# Protein abundance in the heart of immunodeficient NSG mice [1-571 of 4570]

Whole hearts were collected from NSG mice, which lack T, B and NK cells, and analysed by fast label-free data-independent acquisition. The animals had been given vehicle, wild-type L-asparaginase or its low-glutaminase Q59L variant and were sampled over eight days. All are combined here into a single heart inventory. Asparaginase removes asparagine from the blood and is used against acute lymphoblastic leukaemia.

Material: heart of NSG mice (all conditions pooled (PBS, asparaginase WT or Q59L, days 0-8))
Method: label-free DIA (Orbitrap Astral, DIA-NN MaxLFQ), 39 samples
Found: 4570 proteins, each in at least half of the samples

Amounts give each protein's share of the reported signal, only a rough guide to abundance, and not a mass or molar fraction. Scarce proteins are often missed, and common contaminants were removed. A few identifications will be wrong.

| symbol | amount (%) | seen in |
| --- | --- | --- |
| Hbb-bs | 3.7 | 39/39 |
| Hba | 3 | 39/39 |
| Myl2 | 2.1 | 39/39 |
| Myl3 | 2 | 39/39 |
| Fabp3 | 2 | 39/39 |
| Atp5f1b | 1.8 | 39/39 |
| Actb/Actg1 | 1.6 | 39/39 |
| Myh6 | 1.6 | 39/39 |
| Tpm1 | 1.5 | 39/39 |
| Acta1 | 1.5 | 39/39 |
| Atp5f1a | 1.4 | 39/39 |
| Mdh2 | 1.2 | 39/39 |
| Slc25a4 | 1.1 | 39/39 |
| Ckmt2 | 1 | 39/39 |
| Cox5b | 1 | 39/39 |
| Tnnc1 | 0.85 | 39/39 |
| Mdh1 | 0.81 | 39/39 |
| Idh2 | 0.79 | 39/39 |
| Gapdh | 0.77 | 39/39 |
| Etfa | 0.76 | 39/39 |
| Ckm | 0.75 | 39/39 |
| Acadm | 0.73 | 39/39 |
| Aco2 | 0.67 | 39/39 |
| Cs | 0.67 | 39/39 |
| Tnni3 | 0.65 | 39/39 |
| Aldoa | 0.62 | 39/39 |
| Mtco2 | 0.62 | 39/39 |
| Pygm | 0.61 | 39/39 |
| Acadl | 0.57 | 39/39 |
| Etfb | 0.56 | 39/39 |
| Alb | 0.53 | 39/39 |
| Tnnt2 | 0.52 | 39/39 |
| Atp5mf | 0.52 | 39/39 |
| Cox4i1 | 0.48 | 39/39 |
| Got2 | 0.47 | 39/39 |
| Ndufa4 | 0.47 | 39/39 |
| Atp5f1c | 0.47 | 39/39 |
| Atp5pf | 0.44 | 39/39 |
| Ldhb | 0.43 | 39/39 |
| Actn2 | 0.42 | 39/39 |
| Hadhb | 0.42 | 39/39 |
| Atp5f1d | 0.41 | 39/39 |
| Cox5a | 0.41 | 39/39 |
| Eno3 | 0.41 | 39/39 |
| Atp5po | 0.41 | 39/39 |
| Des | 0.4 | 39/39 |
| Slc25a3 | 0.39 | 39/39 |
| Cycs | 0.38 | 39/39 |
| Hadha | 0.37 | 39/39 |
| Uqcrc2 | 0.37 | 39/39 |
| Prdx5 | 0.35 | 39/39 |
| Hspe1 | 0.35 | 39/39 |
| H4c1 | 0.34 | 39/39 |
| Uqcrc1 | 0.34 | 39/39 |
| Pgk1 | 0.33 | 39/39 |
| Sdha | 0.33 | 39/39 |
| Sdhb | 0.33 | 39/39 |
| Idh3a | 0.32 | 39/39 |
| Pdhb | 0.32 | 39/39 |
| Atp5pd | 0.31 | 39/39 |
| Ogdh | 0.31 | 39/39 |
| Acaa2 | 0.31 | 39/39 |
| Serpina1b | 0.3 | 39/39 |
| Mb | 0.3 | 39/39 |
| Pgam2 | 0.3 | 39/39 |
| Eci1 | 0.3 | 39/39 |
| Fabp4 | 0.3 | 39/39 |
| Ak1 | 0.29 | 39/39 |
| Ldha | 0.29 | 39/39 |
| Sod2 | 0.29 | 39/39 |
| Cox7a1 | 0.29 | 39/39 |
| Ldb3 | 0.28 | 39/39 |
| Ndufv2 | 0.28 | 39/39 |
| Slc25a5 | 0.28 | 39/39 |
| Tpi1 | 0.28 | 39/39 |
| Pdha1 | 0.27 | 39/39 |
| Dld | 0.27 | 39/39 |
| Atp2a2 | 0.27 | 39/39 |
| Atp5me | 0.27 | 39/39 |
| Ndufs3 | 0.26 | 39/39 |
| Fh | 0.26 | 39/39 |
| Pkm | 0.25 | 39/39 |
| Got1 | 0.25 | 39/39 |
| Oxct1 | 0.25 | 39/39 |
| Acat1 | 0.25 | 39/39 |
| Ivd | 0.24 | 39/39 |
| Mybpc3 | 0.23 | 39/39 |
| Uqcrfs1 | 0.23 | 39/39 |
| Casq2 | 0.23 | 39/39 |
| Pebp1 | 0.22 | 39/39 |
| Acads | 0.22 | 39/39 |
| Hadh | 0.22 | 39/39 |
| Prdx3 | 0.22 | 39/39 |
| Acadvl | 0.21 | 39/39 |
| Ndufs4 | 0.21 | 39/39 |
| Hspa5 | 0.2 | 39/39 |
| Cox7c | 0.2 | 39/39 |
| Crat | 0.2 | 39/39 |
| Etfdh | 0.19 | 39/39 |
| Vim | 0.19 | 39/39 |
| Ndufa10 | 0.19 | 39/39 |
| Decr1 | 0.19 | 39/39 |
| Nme1 | 0.19 | 39/39 |
| Nnt | 0.19 | 39/39 |
| Myoz2 | 0.19 | 39/39 |
| Hspa9 | 0.19 | 39/39 |
| H2bc18 | 0.18 | 39/39 |
| Apoa1 | 0.18 | 39/39 |
| Prdx2 | 0.18 | 39/39 |
| Slc25a11 | 0.18 | 39/39 |
| Pfkm | 0.18 | 39/39 |
| Ndufs1 | 0.18 | 39/39 |
| Ndufs8 | 0.18 | 39/39 |
| Nipsnap2 | 0.18 | 39/39 |
| Gstm1 | 0.17 | 39/39 |
| Hspb7 | 0.17 | 39/39 |
| Echs1 | 0.17 | 39/39 |
| Serpina3k | 0.17 | 39/39 |
| Ca2 | 0.17 | 39/39 |
| Cfl2 | 0.17 | 39/39 |
| Dlat | 0.17 | 39/39 |
| Prdx1 | 0.17 | 39/39 |
| Bdh1 | 0.16 | 39/39 |
| Hspa8 | 0.16 | 39/39 |
| Gpi | 0.16 | 39/39 |
| Ndufa6 | 0.16 | 39/39 |
| Atp5pb | 0.15 | 39/39 |
| Dlst | 0.15 | 39/39 |
| Ndufa9 | 0.15 | 39/39 |
| Ndufs2 | 0.14 | 39/39 |
| Ndufb10 | 0.14 | 39/39 |
| Calm1/Calm2/Calm3 | 0.14 | 39/39 |
| Ndufa13 | 0.14 | 39/39 |
| Gatd3 | 0.14 | 39/39 |
| Aldh6a1 | 0.13 | 39/39 |
| Sucla2 | 0.13 | 39/39 |
| Mif | 0.13 | 39/39 |
| Uqcrb | 0.13 | 39/39 |
| Tufm | 0.13 | 39/39 |
| Idh3b | 0.13 | 39/39 |
| Vdac1 | 0.13 | 39/39 |
| Eno1 | 0.13 | 39/39 |
| Cryab | 0.13 | 39/39 |
| Uqcrh | 0.13 | 39/39 |
| Ndufv1 | 0.13 | 39/39 |
| Acot13 | 0.12 | 39/39 |
| Hibadh | 0.12 | 39/39 |
| C1qbp | 0.12 | 39/39 |
| Ppia | 0.12 | 39/39 |
| Ndufab1 | 0.12 | 39/39 |
| Atp5mg | 0.12 | 39/39 |
| Immt | 0.11 | 39/39 |
| Srl | 0.11 | 39/39 |
| Cyc1 | 0.11 | 39/39 |
| Ndufs7 | 0.11 | 39/39 |
| Ndufa12 | 0.11 | 39/39 |
| Hspd1 | 0.11 | 39/39 |
| H1-4 | 0.11 | 39/39 |
| Ywhae | 0.11 | 39/39 |
| Ndufa7 | 0.1 | 39/39 |
| Ttr | 0.1 | 39/39 |
| Serpina1a/Serpina1c | 0.1 | 39/39 |
| Anxa5 | 0.1 | 39/39 |
| Hspb1 | 0.1 | 39/39 |
| Ndufa8 | 0.099 | 39/39 |
| Hsp90ab1 | 0.099 | 39/39 |
| Txn | 0.097 | 39/39 |
| Gsto1 | 0.097 | 39/39 |
| Ckmt1 | 0.097 | 39/39 |
| Hibch | 0.096 | 39/39 |
| Anxa6 | 0.096 | 39/39 |
| Suclg1 | 0.095 | 39/39 |
| Cpt2 | 0.094 | 39/39 |
| Fkbp1a | 0.093 | 39/39 |
| Ndufb8 | 0.093 | 39/39 |
| Myom1 | 0.093 | 39/39 |
| Trim72 | 0.093 | 39/39 |
| Prdx6 | 0.092 | 39/39 |
| Acsl1 | 0.092 | 39/39 |
| Mtatp8 | 0.091 | 39/39 |
| Myom2 | 0.09 | 39/39 |
| Ndufb5 | 0.09 | 39/39 |
| Hsd17b10 | 0.09 | 39/39 |
| Dbi | 0.089 | 39/39 |
| Ywhag | 0.088 | 39/39 |
| Eef1a1 | 0.088 | 39/39 |
| Atp1a1 | 0.088 | 39/39 |
| Msn | 0.087 | 39/39 |
| Tuba4a | 0.087 | 39/39 |
| Gstm2 | 0.087 | 39/39 |
| Pgm1 | 0.087 | 39/39 |
| Tubb4b | 0.086 | 39/39 |
| Acot2 | 0.086 | 39/39 |
| Acad10 | 0.081 | 39/39 |
| Clybl | 0.081 | 39/39 |
| Cox7a2 | 0.08 | 39/39 |
| Phb2 | 0.08 | 39/39 |
| Myh7 | 0.079 | 39/39 |
| Ndufb6 | 0.079 | 39/39 |
| Aldh2 | 0.079 | 39/39 |
| Ndufb9 | 0.079 | 39/39 |
| Ndufa5 | 0.079 | 39/39 |
| Idh3g | 0.078 | 39/39 |
| Sorbs2 | 0.078 | 39/39 |
| Fat1 | 0.078 | 39/39 |
| Ogdhl | 0.078 | 39/39 |
| Rps27a | 0.077 | 39/39 |
| Vdac2 | 0.077 | 39/39 |
| Ctsd | 0.076 | 39/39 |
| Phb1 | 0.076 | 39/39 |
| Ndufv3 | 0.075 | 39/39 |
| Aldh4a1 | 0.073 | 39/39 |
| Cd36 | 0.072 | 39/39 |
| Nme2 | 0.072 | 39/39 |
| Selenbp1 | 0.072 | 39/39 |
| Hpx | 0.071 | 39/39 |
| Ndufb3 | 0.071 | 39/39 |
| Pzp | 0.07 | 39/39 |
| Vcl | 0.07 | 39/39 |
| Vcp | 0.069 | 39/39 |
| Rplp2 | 0.069 | 39/39 |
| Hspb6 | 0.069 | 39/39 |
| Pdhx | 0.068 | 39/39 |
| Cpt1b | 0.068 | 39/39 |
| Ndufs6 | 0.067 | 39/39 |
| Cavin2 | 0.067 | 39/39 |
| Ndufa11 | 0.067 | 39/39 |
| Gstk1 | 0.067 | 39/39 |
| Aifm1 | 0.066 | 39/39 |
| Cisd1 | 0.065 | 39/39 |
| Bag3 | 0.065 | 39/39 |
| Pfn1 | 0.065 | 39/39 |
| Ndufc2 | 0.064 | 39/39 |
| Acyp2 | 0.064 | 39/39 |
| Tpt1 | 0.063 | 39/39 |
| Pdia3 | 0.063 | 39/39 |
| Acad12 | 0.063 | 39/39 |
| Prdx4 | 0.062 | 39/39 |
| Ddt | 0.062 | 39/39 |
| Acss1 | 0.061 | 39/39 |
| Slc25a12 | 0.06 | 39/39 |
| Auh | 0.059 | 39/39 |
| Ywhaz | 0.058 | 39/39 |
| Flnc | 0.058 | 39/39 |
| Ca1 | 0.058 | 39/39 |
| Vdac3 | 0.058 | 39/39 |
| Dbt | 0.057 | 39/39 |
| Nebl | 0.056 | 39/39 |
| Sdr39u1 | 0.056 | 39/39 |
| Coq9 | 0.056 | 39/39 |
| Coq8a | 0.056 | 39/39 |
| Uqcrq | 0.055 | 39/39 |
| Bcat2 | 0.055 | 39/39 |
| Hspg2 | 0.055 | 39/39 |
| Hint1 | 0.054 | 39/39 |
| Hspb8 | 0.054 | 39/39 |
| Uqcr10 | 0.053 | 39/39 |
| Eef1a2 | 0.053 | 39/39 |
| Sptan1 | 0.053 | 39/39 |
| Mtnd1 | 0.053 | 39/39 |
| Cavin1 | 0.052 | 39/39 |
| Kng1 | 0.052 | 39/39 |
| Chchd3 | 0.052 | 39/39 |
| Slc25a31 | 0.052 | 33/39 |
| Rps3 | 0.051 | 39/39 |
| Ran | 0.051 | 39/39 |
| Gpx3 | 0.05 | 39/39 |
| Glud1 | 0.05 | 39/39 |
| Ttn | 0.05 | 39/39 |
| Pccb | 0.05 | 39/39 |
| Cox6c | 0.05 | 39/39 |
| Hnrnpa2b1 | 0.049 | 39/39 |
| Ndufs5 | 0.049 | 39/39 |
| Ndrg2 | 0.049 | 39/39 |
| Nampt | 0.049 | 39/39 |
| Lmna | 0.049 | 39/39 |
| Washc5 | 0.049 | 30/39 |
| Col1a2 | 0.049 | 39/39 |
| Gstp1 | 0.049 | 39/39 |
| Csrp3 | 0.048 | 39/39 |
| Nid1 | 0.048 | 39/39 |
| Ahnak | 0.048 | 39/39 |
| Ephx2 | 0.048 | 39/39 |
| Scp2 | 0.047 | 39/39 |
| Asb6 | 0.047 | 37/39 |
| Pygb | 0.047 | 39/39 |
| Hint2 | 0.046 | 39/39 |
| Glo1 | 0.046 | 39/39 |
| Eef2 | 0.046 | 39/39 |
| Pgam1 | 0.046 | 39/39 |
| Rack1 | 0.045 | 39/39 |
| Cav1 | 0.045 | 39/39 |
| Ndufb7 | 0.045 | 39/39 |
| Lum | 0.045 | 39/39 |
| Tgm2 | 0.045 | 39/39 |
| Ndufb4 | 0.045 | 39/39 |
| Apoa4 | 0.045 | 39/39 |
| Sptbn2 | 0.044 | 39/39 |
| Dhrs4 | 0.044 | 39/39 |
| Krit1 | 0.043 | 28/39 |
| Gnb1 | 0.043 | 39/39 |
| C3 | 0.043 | 39/39 |
| Rpl14 | 0.043 | 39/39 |
| H1-0 | 0.042 | 39/39 |
| Hk1 | 0.042 | 39/39 |
| Pdlim5 | 0.042 | 39/39 |
| Bphl | 0.042 | 39/39 |
| Agl | 0.042 | 39/39 |
| Pcca | 0.042 | 39/39 |
| Rps28 | 0.042 | 39/39 |
| C4b | 0.042 | 39/39 |
| Wdr1 | 0.042 | 39/39 |
| Ckb | 0.042 | 39/39 |
| Pgm5 | 0.041 | 39/39 |
| Esd | 0.041 | 39/39 |
| Endog | 0.041 | 39/39 |
| Apoo | 0.041 | 39/39 |
| Mug1 | 0.041 | 39/39 |
| Anxa2 | 0.041 | 39/39 |
| Hsdl2 | 0.04 | 39/39 |
| Kgd4 | 0.04 | 39/39 |
| Rps16 | 0.04 | 39/39 |
| Chchd2 | 0.04 | 39/39 |
| Slc25a13 | 0.04 | 39/39 |
| Rpl27a | 0.04 | 39/39 |
| Tmod1 | 0.04 | 39/39 |
| St13 | 0.039 | 39/39 |
| Psma7 | 0.039 | 39/39 |
| Sri | 0.039 | 39/39 |
| Pgls | 0.039 | 39/39 |
| Cat | 0.039 | 39/39 |
| Stip1 | 0.037 | 39/39 |
| Col1a1 | 0.037 | 39/39 |
| Nexn | 0.037 | 39/39 |
| Gdi2 | 0.037 | 39/39 |
| Rps18 | 0.037 | 39/39 |
| P4hb | 0.037 | 39/39 |
| Naca | 0.037 | 39/39 |
| Fgb | 0.036 | 39/39 |
| Ppa2 | 0.036 | 39/39 |
| Hrc | 0.036 | 39/39 |
| Gpx1 | 0.035 | 39/39 |
| Ptma | 0.035 | 39/39 |
| Mtfp1 | 0.035 | 39/39 |
| Ces1c | 0.035 | 39/39 |
| Sorbs1 | 0.035 | 39/39 |
| Bckdha | 0.035 | 39/39 |
| Nfu1 | 0.035 | 39/39 |
| Eci2 | 0.035 | 39/39 |
| Ndufa2 | 0.034 | 39/39 |
| Rps3a | 0.034 | 39/39 |
| Serpinb6 | 0.034 | 39/39 |
| Cavin4 | 0.034 | 39/39 |
| Rps9 | 0.034 | 39/39 |
| Alad | 0.034 | 39/39 |
| Timm13 | 0.033 | 39/39 |
| Myl6 | 0.033 | 39/39 |
| Timm8a1 | 0.033 | 39/39 |
| Capza2 | 0.033 | 39/39 |
| Nedd8 | 0.033 | 39/39 |
| Calr | 0.033 | 39/39 |
| Rps12 | 0.033 | 39/39 |
| Atp5mk | 0.033 | 39/39 |
| Akr1b10 | 0.033 | 39/39 |
| Hnrnpa3 | 0.033 | 39/39 |
| Akr1b1 | 0.033 | 39/39 |
| Lama2 | 0.033 | 39/39 |
| Mmut | 0.033 | 39/39 |
| Atp1b1 | 0.032 | 39/39 |
| Ak2 | 0.032 | 39/39 |
| Mccc2 | 0.032 | 39/39 |
| Col15a1 | 0.032 | 39/39 |
| Tagln2 | 0.032 | 39/39 |
| Suclg2 | 0.032 | 39/39 |
| Sod1 | 0.032 | 39/39 |
| Smyd1 | 0.032 | 39/39 |
| Nudt2 | 0.032 | 39/39 |
| Rab1a | 0.031 | 39/39 |
| Isca2 | 0.031 | 39/39 |
| Dcn | 0.031 | 39/39 |
| Ech1 | 0.031 | 39/39 |
| Grhpr | 0.031 | 39/39 |
| Rpl6 | 0.031 | 39/39 |
| Ywhab | 0.031 | 39/39 |
| Rpl17 | 0.031 | 39/39 |
| Cst3 | 0.031 | 39/39 |
| Rps25 | 0.031 | 39/39 |
| Grpel1 | 0.031 | 39/39 |
| Idh1 | 0.031 | 39/39 |
| Tcap | 0.03 | 39/39 |
| Hnrnpk | 0.03 | 39/39 |
| Tagln | 0.03 | 39/39 |
| Atox1 | 0.03 | 39/39 |
| Cyb5a | 0.03 | 39/39 |
| Tpm3 | 0.03 | 39/39 |
| Hsd17b8 | 0.03 | 39/39 |
| Ppp1cb | 0.03 | 39/39 |
| Rpl13 | 0.03 | 39/39 |
| Fah | 0.03 | 39/39 |
| H1-2 | 0.03 | 39/39 |
| Fga | 0.029 | 39/39 |
| Synpo | 0.029 | 39/39 |
| Fbn1 | 0.029 | 39/39 |
| Dpysl2 | 0.029 | 39/39 |
| Adss1 | 0.029 | 39/39 |
| Ablim1 | 0.029 | 39/39 |
| Hdhd2 | 0.029 | 39/39 |
| Gc | 0.029 | 39/39 |
| Rps2 | 0.029 | 39/39 |
| Fgg | 0.028 | 39/39 |
| Orm1 | 0.028 | 39/39 |
| Mrpl12 | 0.028 | 39/39 |
| Txnl1 | 0.028 | 39/39 |
| Kyat3 | 0.028 | 39/39 |
| Ppp2cb | 0.028 | 39/39 |
| Fabp5 | 0.028 | 39/39 |
| Pdlim1 | 0.028 | 39/39 |
| Psma4 | 0.028 | 39/39 |
| Myl4 | 0.028 | 37/39 |
| Rpl22 | 0.028 | 39/39 |
| Me3 | 0.027 | 39/39 |
| Ethe1 | 0.027 | 39/39 |
| Fahd1 | 0.027 | 39/39 |
| Qdpr | 0.027 | 39/39 |
| Acp1 | 0.027 | 39/39 |
| Sptbn1 | 0.027 | 39/39 |
| Cox7a2l | 0.027 | 39/39 |
| Map4 | 0.027 | 39/39 |
| Mtnd4 | 0.027 | 39/39 |
| Glod4 | 0.027 | 39/39 |
| Tomm22 | 0.027 | 39/39 |
| Myl9 | 0.027 | 39/39 |
| Rps10 | 0.026 | 39/39 |
| Psmb6 | 0.026 | 39/39 |
| S100a10 | 0.026 | 39/39 |
| Lzic | 0.026 | 39/39 |
| Eif4a1 | 0.026 | 39/39 |
| Rpsa | 0.026 | 39/39 |
| Hspa4 | 0.026 | 39/39 |
| Ube2l3 | 0.026 | 39/39 |
| Ywhah | 0.026 | 39/39 |
| Apoa2 | 0.025 | 39/39 |
| Arf5 | 0.025 | 39/39 |
| Lamb1 | 0.025 | 39/39 |
| Fkbp3 | 0.025 | 39/39 |
| Hmgb1 | 0.025 | 39/39 |
| Rps15a | 0.025 | 39/39 |
| Pgp | 0.025 | 39/39 |
| Mpi | 0.025 | 39/39 |
| Lamc1 | 0.025 | 39/39 |
| Adipoq | 0.025 | 39/39 |
| Chm | 0.024 | 36/39 |
| Naxe | 0.024 | 39/39 |
| Rpl18 | 0.024 | 39/39 |
| Rps14 | 0.024 | 39/39 |
| Hsd17b4 | 0.024 | 39/39 |
| Ces1d | 0.024 | 39/39 |
| Pgm2l1 | 0.024 | 38/39 |
| Cmbl | 0.024 | 39/39 |
| Col4a2 | 0.024 | 39/39 |
| Taldo1 | 0.024 | 39/39 |
| Oat | 0.024 | 39/39 |
| Vtn | 0.024 | 39/39 |
| Tuba1a | 0.024 | 39/39 |
| Capzb | 0.024 | 39/39 |
| Echdc2 | 0.024 | 39/39 |
| Ptms | 0.024 | 39/39 |
| Ugp2 | 0.023 | 39/39 |
| Apool | 0.023 | 39/39 |
| Fhl1 | 0.023 | 39/39 |
| Msra | 0.023 | 39/39 |
| Iars2 | 0.023 | 39/39 |
| Pdk1 | 0.023 | 39/39 |
| Bsg | 0.023 | 39/39 |
| Rps21 | 0.023 | 39/39 |
| Nfs1 | 0.023 | 39/39 |
| Vps35 | 0.023 | 39/39 |
| Psma6 | 0.023 | 39/39 |
| Rpl4 | 0.023 | 39/39 |
| B2m | 0.023 | 39/39 |
| Ahcy | 0.023 | 39/39 |
| Rps8 | 0.023 | 39/39 |
| Dstn | 0.023 | 39/39 |
| Fgf1 | 0.023 | 39/39 |
| Ube2v2 | 0.022 | 39/39 |
| Ppp2r1a | 0.022 | 39/39 |
| Mtco1 | 0.022 | 39/39 |
| Kif4 | 0.022 | 39/39 |
| Hspb2 | 0.022 | 39/39 |
| Jup | 0.022 | 39/39 |
| Fam136a | 0.022 | 39/39 |
| Rpl23a | 0.022 | 39/39 |
| Rpl7a | 0.022 | 39/39 |
| Psmb7 | 0.022 | 39/39 |
| Rpl13a | 0.022 | 39/39 |
| Cbr1 | 0.022 | 39/39 |
| Dnaja3 | 0.022 | 39/39 |
| Ube2n | 0.022 | 39/39 |
| Actn4 | 0.022 | 39/39 |
| Tpm2 | 0.022 | 39/39 |
| Plin4 | 0.022 | 39/39 |
| Rab35 | 0.022 | 39/39 |
| Tmsb4x | 0.022 | 39/39 |
| Anxa3 | 0.022 | 39/39 |
| Aldh5a1 | 0.021 | 39/39 |
| Hnrnpd | 0.021 | 39/39 |
| Ctsb | 0.021 | 39/39 |
| Arpc4 | 0.021 | 39/39 |
| Col6a2 | 0.021 | 39/39 |
| Gsn | 0.021 | 39/39 |
| Rps13 | 0.021 | 39/39 |
| Samm50 | 0.021 | 39/39 |
| Pacsin2 | 0.021 | 39/39 |
| Eef1d | 0.021 | 39/39 |
| Pmpcb | 0.021 | 39/39 |
| Vps26a | 0.021 | 39/39 |
| Pfkp | 0.021 | 39/39 |
| Hsp90b1 | 0.021 | 39/39 |
| Ppib | 0.021 | 39/39 |
| Ak3 | 0.021 | 39/39 |
| Hnrnpa1 | 0.021 | 39/39 |
| Myorg | 0.021 | 35/39 |
| Myot | 0.021 | 39/39 |
| Uba1 | 0.02 | 39/39 |
| Col6a3 | 0.02 | 39/39 |
| H2az1/H2az2 | 0.02 | 39/39 |
| Blvrb | 0.02 | 39/39 |
| Cndp2 | 0.02 | 39/39 |
| Lap3 | 0.02 | 39/39 |
| Gcdh | 0.02 | 39/39 |
| Adk | 0.02 | 39/39 |
| Mccc1 | 0.02 | 39/39 |
| Dnpep | 0.02 | 39/39 |
| Psma5 | 0.02 | 39/39 |
| Psma3 | 0.02 | 39/39 |
| Cp | 0.02 | 39/39 |
| Ncl | 0.02 | 39/39 |
| Gstm5 | 0.02 | 39/39 |
| Macrod1 | 0.019 | 39/39 |
| Pura | 0.019 | 39/39 |
| Rad23b | 0.019 | 39/39 |
| Rpl15 | 0.019 | 39/39 |
| Plpbp | 0.019 | 39/39 |
| Kdm2b | 0.019 | 38/39 |
| Ptgr2 | 0.019 | 39/39 |
| Gdi1 | 0.019 | 39/39 |
| Acp6 | 0.019 | 39/39 |
| Arhgdia | 0.019 | 39/39 |
| Lasp1 | 0.019 | 39/39 |
| Psmb5 | 0.019 | 39/39 |
| Coq7 | 0.019 | 39/39 |
| Mix23 | 0.019 | 39/39 |
| Lonp1 | 0.019 | 39/39 |
| Psmb1 | 0.019 | 39/39 |
| Psme1 | 0.019 | 39/39 |
| Ahnak2 | 0.018 | 39/39 |
| Hhatl | 0.018 | 39/39 |
| Spr | 0.018 | 39/39 |
| Cfl1 | 0.018 | 39/39 |
| Nol3 | 0.018 | 39/39 |
| Cast | 0.018 | 39/39 |
| Mtx2 | 0.018 | 39/39 |
| Ehd1 | 0.018 | 39/39 |
| Slc39a11 | 0.018 | 39/39 |
| Rps4x | 0.018 | 39/39 |
| Npm1 | 0.018 | 39/39 |
| Rps23 | 0.018 | 39/39 |
| Glrx3 | 0.018 | 39/39 |
| Nt5c3a | 0.018 | 39/39 |
| Psmb2 | 0.018 | 39/39 |
| Pgd | 0.018 | 39/39 |

Ventricular myosin light chains (MYL2, MYL3), alpha-myosin heavy chain and heart-type fatty-acid-binding protein lead the list, together with ATP synthase, creatine kinase S-type and beta-oxidation enzymes that reflect the heart's reliance on oxidative metabolism. Cardiac troponins I and T also rank high. Skeletal alpha-actin is expected, because the mouse heart expresses it. Haemoglobin and albumin come from blood held in the chambers and vessels.